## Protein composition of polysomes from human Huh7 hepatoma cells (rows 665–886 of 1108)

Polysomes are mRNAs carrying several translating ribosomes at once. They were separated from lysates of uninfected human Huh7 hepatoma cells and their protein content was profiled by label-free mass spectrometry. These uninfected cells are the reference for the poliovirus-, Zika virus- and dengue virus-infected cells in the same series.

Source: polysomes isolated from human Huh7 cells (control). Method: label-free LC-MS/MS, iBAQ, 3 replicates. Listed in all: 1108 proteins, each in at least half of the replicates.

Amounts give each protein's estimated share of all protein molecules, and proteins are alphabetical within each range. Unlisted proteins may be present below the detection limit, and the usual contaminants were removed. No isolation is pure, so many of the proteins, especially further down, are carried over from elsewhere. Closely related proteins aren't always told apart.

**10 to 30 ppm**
gene	protein_name	annotated_in
ADAR	Double-stranded RNA-specific adenosine deaminase	cytoplasm and nucleus
ADRM1	Proteasomal ubiquitin receptor ADRM1	cytoplasm and nucleus
AHNAK	Neuroblast differentiation-associated protein AHNAK	nucleus
AKAP8L	A-kinase anchor protein 8-like	nucleus and pml body
ANXA11	Annexin A11	cytoplasm and melanosome
ANXA9	Annexin A9	
AP3M1	AP-3 complex subunit mu-1	Golgi and cytoplasmic vesicle membrane
APEH/GYS1	Acylamino-acid-releasing enzyme	cytoplasm
APMAP	Adipocyte plasma membrane-associated protein	membrane
ARHGDIA	Rho GDP-dissociation inhibitor 1	cytoplasm
ARPC5L	Actin-related protein 2/3 complex subunit 5-like protein	cytoplasm and cytoskeleton
ATP1B3	Sodium/potassium-transporting ATPase subunit beta-3	apical cell membrane and basolateral cell membrane
ATP6V0D1	V-type proton ATPase subunit d 1	membrane and lysosome
BUD31	Protein BUD31 homolog	nucleus
BZW1	eIF5-mimic protein 2	
CACYBP	Calcyclin-binding protein	nucleus and cytoplasm
CAMK2D	Calcium/calmodulin-dependent protein kinase type II subunit delta	cell membrane and sarcolemma
CCDC86	Coiled-coil domain-containing protein 86	nucleus and chromosome
CCT3	T-complex protein 1 subunit gamma	cytoplasm
CCT8	T-complex protein 1 subunit theta	cytoplasm and cytoskeleton
CERS2	Ceramide synthase 2	endoplasmic reticulum
CIAO2B	Cytosolic iron-sulfur assembly component 2B	nucleus and cytoplasm
CPM	Carboxypeptidase M	cell membrane
CSNK2A2	Casein kinase II subunit alpha'	nucleus and cytoplasm
CYB5A	Cytochrome b5	endoplasmic reticulum and microsome membrane
DAZAP1	DAZ-associated protein 1	cytoplasm and nucleus
DDRGK1	DDRGK domain-containing protein 1	endoplasmic reticulum
DDX20	Probable ATP-dependent RNA helicase DDX20	cytoplasm and nucleus
DDX3X/DDX3Y	ATP-dependent RNA helicase DDX3X	cell membrane and nucleus
DDX54	ATP-dependent RNA helicase DDX54	nucleus and nucleolus
DGAT1	Diacylglycerol O-acyltransferase 1	endoplasmic reticulum
DHX30	ATP-dependent RNA helicase DHX30	cytoplasm and mitochondrion
DNAJC11	DnaJ homolog subfamily C member 11	mitochondrion
DNAJC13	DnaJ homolog subfamily C member 13	early endosome and early endosome membrane
DNAJC16	DnaJ homolog subfamily C member 16	endoplasmic reticulum
DPYSL3	Dihydropyrimidinase-related protein 3	cytoplasm and cell projection
DYNC1H1	Cytoplasmic dynein 1 heavy chain 1	cytoplasm and cytoskeleton
DYNC1I2	Cytoplasmic dynein 1 intermediate chain 2	cytoplasm and cytoskeleton
EIF3J	Eukaryotic translation initiation factor 3 subunit J	cytoplasm
EIF4G1	Eukaryotic translation initiation factor 4 gamma 1	cytoplasm and nucleus
EIF4G2	Eukaryotic translation initiation factor 4 gamma 2	
ETF1	Eukaryotic peptide chain release factor subunit 1	cytoplasm
FAM120A	Constitutive coactivator of PPAR-gamma-like protein 1	cytoplasm and cell membrane
FAM3C	Protein FAM3C	secreted and cytoplasmic vesicle
FASTKD5	FAST kinase domain-containing protein 5, mitochondrial	mitochondrion
FIP1L1	Pre-mRNA 3'-end-processing factor FIP1	nucleus
FLI1	Friend leukemia integration 1 transcription factor	nucleus
FYTTD1	UAP56-interacting factor	nucleus and nucleoplasm
GCN1	Stalled ribosome sensor GCN1	cytoplasm
GID8/MRPL22	Glucose-induced degradation protein 8 homolog	cytoplasm and nucleus
GLYR1	Cytokine-like nuclear factor N-PAC	nucleus and chromosome
GNAI3	Guanine nucleotide-binding protein G(i) subunit alpha-3	cytoplasm and cell membrane
GNB1L	Guanine nucleotide-binding protein subunit beta-like protein 1	cytoplasm and nucleus
GOPC/MRPL47	Golgi-associated PDZ and coiled-coil motif-containing protein	cytoplasm and Golgi
GPR89A/GPR89B	Golgi pH regulator A	Golgi
GPRC5C	G-protein coupled receptor family C group 5 member C	cell membrane and cytoplasmic vesicle membrane
GRSF1	G-rich sequence factor 1	mitochondrion and cytoplasm
GRWD1	Glutamate-rich WD repeat-containing protein 1	nucleus and nucleolus
GYG1	Glycogenin-1	cytoplasm and nucleus
H1-10	Histone H1.10	nucleus and chromosome
HSP90AB2P	Putative heat shock protein HSP 90-beta 2	cytoplasm
HSPA4	Heat shock 70 kDa protein 4	cytoplasm
HSPH1	Heat shock protein 105 kDa	cytoplasm
HTRA3	Serine protease HTRA3	secreted
IMPDH2	Inosine-5'-monophosphate dehydrogenase 2	cytoplasm and nucleus
IQGAP1	Ras GTPase-activating-like protein IQGAP1	cell membrane and nucleus
ITGAV	Integrin alpha-V	cell membrane and cell junction
KCMF1	E3 ubiquitin-protein ligase KCMF1	cytoplasm and late endosome
KTN1	Kinectin	endoplasmic reticulum
LAMTOR2	Ragulator complex protein LAMTOR2	late endosome membrane and lysosome
LAS1L	Ribosomal biogenesis protein LAS1L	nucleus and nucleolus
LCAT/OAT	Phosphatidylcholine-sterol acyltransferase	secreted
LIPC	Hepatic triacylglycerol lipase	secreted
LMNB1	Lamin-B1	nucleus
LRPAP1	Alpha-2-macroglobulin receptor-associated protein	rough endoplasmic reticulum lumen and endoplasmic reticulum
MAPRE1	Microtubule-associated protein RP/EB family member 1	cytoplasm and cytoskeleton
MIF	Macrophage migration inhibitory factor	secreted and cytoplasm
MLF2	Myeloid leukemia factor 2	cytoplasm and nucleus
MRPL39/TLR7	Large ribosomal subunit protein mL39	mitochondrion
MTTP	Microsomal triglyceride transfer protein large subunit	endoplasmic reticulum and Golgi
MVB12A	Multivesicular body subunit 12A	cytoplasm and nucleus
MYBBP1A	Myb-binding protein 1A	cytoplasm and nucleus
MYDGF	Myeloid-derived growth factor	secreted and endoplasmic reticulum
MYH9	Myosin-9	cytoplasm and cytoskeleton
MZT2B	Mitotic-spindle organizing protein 2B	cytoplasm and cytoskeleton
NAP1L4	Nucleosome assembly protein 1-like 4	nucleus and cytoplasm
NASP	Nuclear autoantigenic sperm protein	cytoplasm and nucleus
NCBP1	Nuclear cap-binding protein subunit 1	nucleus and cytoplasm
NDUFA5	NADH dehydrogenase [ubiquinone] 1 alpha subcomplex subunit 5	mitochondrion
NMD3	60S ribosomal export protein NMD3	cytoplasm and nucleus
NOL9	Polynucleotide 5'-hydroxyl-kinase NOL9	nucleus and nucleolus
NSA2	Ribosome biogenesis protein NSA2 homolog	nucleus and nucleolus
NUTF2	Nuclear transport factor 2	cytoplasm and cytosol
NXF1	Nuclear RNA export factor 1	nucleus and nucleoplasm
P4HA2	Prolyl 4-hydroxylase subunit alpha-2	endoplasmic reticulum
PAICS	Bifunctional phosphoribosylaminoimidazole carboxylase/phosphoribosylaminoimidazole succinocarboxamide synthetase	
PARK7	Parkinson disease protein 7	cell membrane and cytoplasm
PAWR	PRKC apoptosis WT1 regulator protein	cytoplasm and nucleus
PDZD7	PDZ domain-containing protein 7	cell projection and cilium
PGK1	Phosphoglycerate kinase 1	cytoplasm and cytosol
PGRMC1	Membrane-associated progesterone receptor component 1	microsome membrane and smooth endoplasmic reticulum membrane
PKP3	Plakophilin-3	nucleus and cell junction
POLR2H	DNA-directed RNA polymerases I, II, and III subunit RPABC3	nucleus and nucleolus
POR	NADPH--cytochrome P450 reductase	endoplasmic reticulum
PRDX5/BLVRB	Peroxiredoxin-5, mitochondrial	mitochondrion and cytoplasm
PRORP	Mitochondrial ribonuclease P catalytic subunit	mitochondrion
PRPF6	Pre-mRNA-processing factor 6	nucleus and nucleoplasm
PRPF8	Pre-mRNA-processing-splicing factor 8	nucleus
PSAP	Prosaposin	lysosome and secreted
PSMA2	Proteasome subunit alpha type-2	cytoplasm and nucleus
PSMB4	Proteasome subunit beta type-4	cytoplasm and nucleus
PSMB6	Proteasome subunit beta type-6	cytoplasm and nucleus
PSMB7	Proteasome subunit beta type-7	cytoplasm and nucleus
PSMC1	26S proteasome regulatory subunit 4	cytoplasm and nucleus
PSMD13	26S proteasome non-ATPase regulatory subunit 13	
PSMD3	26S proteasome non-ATPase regulatory subunit 3	
PTBP1	Polypyrimidine tract-binding protein 1	nucleus
PTGES3	Prostaglandin E synthase 3	cytoplasm
PUM1	Pumilio homolog 1	cytoplasm and p-body
PWP1	Periodic tryptophan protein 1 homolog	nucleus and nucleolus
RAB5C/RAB5A	Ras-related protein Rab-5C	cell membrane and early endosome membrane
RABL3	Rab-like protein 3	
RBBP7	Histone-binding protein RBBP7	nucleus
RDH11	Retinol dehydrogenase 11	endoplasmic reticulum
RFC2	Replication factor C subunit 2	nucleus
SACM1L	Phosphatidylinositol-3-phosphatase SAC1	endoplasmic reticulum and Golgi
SCP2	Sterol carrier protein 2	peroxisome and cytoplasm
SEPTIN7	Septin-7	cytoplasm and chromosome
SLC25A22/SLC25A18	Mitochondrial glutamate carrier 1	mitochondrion
SLC6A20	Sodium- and chloride-dependent transporter XTRP3	apical cell membrane
SMARCA5	SWI/SNF-related matrix-associated actin-dependent regulator of chromatin subfamily A member 5	nucleus and chromosome
SMPD4	Sphingomyelin phosphodiesterase 4	endoplasmic reticulum and Golgi
SNAP23	Synaptosomal-associated protein 23	cell membrane and synapse
SPATS2	Spermatogenesis-associated serine-rich protein 2	cytoplasm
SPCS3	Signal peptidase complex subunit 3	endoplasmic reticulum
SPNS1	Protein spinster homolog 1	lysosome and mitochondrion
SPTLC1	Serine palmitoyltransferase 1	endoplasmic reticulum
SRPRA	Signal recognition particle receptor subunit alpha	endoplasmic reticulum
STRBP	Spermatid perinuclear RNA-binding protein	cytoplasm
STT3A	Dolichyl-diphosphooligosaccharide--protein glycosyltransferase subunit STT3A	endoplasmic reticulum
STX3	Syntaxin-3	apical cell membrane and nucleus
TAGLN2	Transgelin-2	
THOC3	THO complex subunit 3	nucleus
TIMM50	Mitochondrial import inner membrane translocase subunit TIM50	mitochondrion and nucleus
TLN1	Talin-1	cell projection and ruffle membrane
TM9SF3	Transmembrane 9 superfamily member 3	membrane
TMED4/MRPL10	Transmembrane emp24 domain-containing protein 4	endoplasmic reticulum
TMEM209	Transmembrane protein 209	membrane and nucleus
TOMM40	Mitochondrial import receptor subunit TOM40 homolog	mitochondrion
TOR4A	Torsin-4A	membrane
TPD52	Tumor protein D52	
TPT1	Translationally-controlled tumor protein	cytoplasm
TRMT1L	tRNA (guanine(27)-N(2))-dimethyltransferase	nucleus and nucleolus
U2AF2	Splicing factor U2AF 65 kDa subunit	nucleus
UBTF	Nucleolar transcription factor 1	nucleus and nucleolus
UCHL1	Ubiquitin carboxyl-terminal hydrolase isozyme L1	cytoplasm and endoplasmic reticulum
UFL1	E3 UFM1-protein ligase 1	endoplasmic reticulum and cytoplasm
VAT1	Synaptic vesicle membrane protein VAT-1 homolog	cytoplasm and mitochondrion
ZDHHC9	Palmitoyltransferase ZDHHC9	endoplasmic reticulum and Golgi
ZFR	Zinc finger RNA-binding protein	nucleus and cytoplasm
ZNF343	Zinc finger protein 343	nucleus
ZNF648	Zinc finger protein 648	nucleus

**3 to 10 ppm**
gene	description	annotated_in
AGO2/AGO3	Protein argonaute-2	cytoplasm and p-body
ARPC3	Actin-related protein 2/3 complex subunit 3	cytoplasm and cytoskeleton
ATP6V1H	V-type proton ATPase subunit H	cytoplasmic vesicle and clathrin-coated vesicle membrane
CALU	Calumenin	endoplasmic reticulum and Golgi
CAP1	Adenylyl cyclase-associated protein 1	cell membrane
CAPNS1	Calpain small subunit 1	cytoplasm and cell membrane
CAPZA2	F-actin-capping protein subunit alpha-2	
CLPTM1L	Lipid scramblase CLPTM1L	endoplasmic reticulum
COPZ1	Coatomer subunit zeta-1	cytoplasm and Golgi
CORO1B	Coronin-1B	cytoplasm and cytoskeleton
CRNKL1	Crooked neck-like protein 1	nucleus
CRYZL1/AIFM1	Quinone oxidoreductase-like protein 1	early endosome
CTNNA1	Catenin alpha-1	cytoplasm and cytoskeleton
DDIT4	DNA damage-inducible transcript 4 protein	mitochondrion and cytoplasm
DDX24	ATP-dependent RNA helicase DDX24	cytoplasm and nucleus
DPF2	Zinc finger protein ubi-d4	nucleus and cytoplasm
DUSP9	Dual specificity protein phosphatase 9	cytoplasm
EZR	Ezrin	apical cell membrane and cell projection
GNAS	Guanine nucleotide-binding protein G(s) subunit alpha isoforms short	cell membrane
GOLGA6L2/DNAAF3	Golgin subfamily A member 6-like protein 2	
GPC4	Glypican-4	cell membrane and secreted
GSTM3	Glutathione S-transferase Mu 3	cytoplasm
HM13	Signal peptide peptidase	endoplasmic reticulum and membrane
HNRNPDL	Heterogeneous nuclear ribonucleoprotein D-like	nucleus and cytoplasm
IKBIP	Inhibitor of nuclear factor kappa-B kinase-interacting protein	endoplasmic reticulum
ITGA9/SPTAN1	Integrin alpha-9	membrane
ITGB1	Integrin beta-1	cell membrane and cell projection
KIAA1614	Uncharacterized protein KIAA1614	
KNOP1	Lysine-rich nucleolar protein 1	nucleus and nucleolus
KPNB1	Importin subunit beta-1	cytoplasm and nucleus
MBD3	Methyl-CpG-binding domain protein 3	nucleus and chromosome
MCM4	DNA replication licensing factor MCM4	nucleus and chromosome
MSH6	DNA mismatch repair protein Msh6	nucleus and chromosome
NSFL1C	NSFL1 cofactor p47	nucleus and Golgi
PBXIP1	Pre-B-cell leukemia transcription factor-interacting protein 1	cytoplasm and cytoskeleton
PDCD6IP	Programmed cell death 6-interacting protein	cytoplasm and cytosol
PDLIM1	PDZ and LIM domain protein 1	cytoplasm and cytoskeleton
PFDN5	Prefoldin subunit 5	nucleus and cytoplasm
PON2	Serum paraoxonase/arylesterase 2	membrane
PPP1CC	Serine/threonine-protein phosphatase PP1-gamma catalytic subunit	cytoplasm and nucleus
PSMA6	Proteasome subunit alpha type-6	cytoplasm and nucleus
PSMC3	26S proteasome regulatory subunit 6A	cytoplasm and nucleus
RALBP1	RalA-binding protein 1	cell membrane and cytoplasm
RBM28	RNA-binding protein 28	nucleus and nucleolus
RFC3	Replication factor C subunit 3	nucleus
SEH1L	Nucleoporin SEH1	chromosome and centromere
SENP3	Sentrin-specific protease 3	nucleus and nucleolus
SF3B1	Splicing factor 3B subunit 1	nucleus
SLC25A15	Mitochondrial ornithine transporter 1	mitochondrion
SNW1	SNW domain-containing protein 1	nucleus
SRI	Sorcin	cytoplasm and sarcoplasmic reticulum membrane
SUGP2	SURP and G-patch domain-containing protein 2	nucleus
TMEM126A	Transmembrane protein 126A	mitochondrion
TOMM70	Mitochondrial import receptor subunit TOM70	mitochondrion
TRABD	TraB domain-containing protein	
TRPM8	Transient receptor potential cation channel subfamily M member 8	cell membrane and membrane raft
TUBB4A	Tubulin beta-4A chain	cytoplasm and cytoskeleton
UBA1	Ubiquitin-like modifier-activating enzyme 1	cytoplasm and mitochondrion
VAMP8	Vesicle-associated membrane protein 8	lysosome and early endosome membrane
WDR12	Ribosome biogenesis protein WDR12	nucleus and nucleolus